SKP1 component dimerisation domain-containing protein (TCDM_14147), Trypanosoma cruzi

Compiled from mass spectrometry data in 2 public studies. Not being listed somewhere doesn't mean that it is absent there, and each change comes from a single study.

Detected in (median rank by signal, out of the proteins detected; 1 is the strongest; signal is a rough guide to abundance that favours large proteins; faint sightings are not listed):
  cultured cells (Trypanosoma cruzi with Rattus norvegicus) — #420 of 3100 (1 study)
  cultured cells — #730 of 3400 (2 studies, 530 to 940)

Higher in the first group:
  amastigotes vs epimastigotes — Trypanosoma cruzi Sylvio X10 amastigotes purified from infected H9-C2 cardiomyocyte cultures vs Trypanosoma cruzi Sylvio X10 epimastigotes from axenic culture — 2.3-fold (n=4)
  cell-derived trypomastigotes vs epimastigotes — Trypanosoma cruzi Sylvio X10 cell culture-derived trypomastigotes from infected H9-C2 cardiomyocyte cultures vs Trypanosoma cruzi Sylvio X10 epimastigotes from axenic culture — 2.7-fold (n=4)